== CELE_W03F9.4 Choline/carnitine acyltransferase domain-containing protein, Caenorhabditis elegans ==

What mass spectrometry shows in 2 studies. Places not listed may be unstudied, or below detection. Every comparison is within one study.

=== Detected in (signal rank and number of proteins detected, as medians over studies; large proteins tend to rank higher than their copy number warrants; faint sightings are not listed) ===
* young adult: rank 2300 of 5400 (1 study)
* larva: rank 1900 of 3300 (1 study)

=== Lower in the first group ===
* 1-day-old adult Caenorhabditis elegans wild-type worms; cisplatin (300 ug/ml, 6 h) vs untreated: 2.4x (n=4)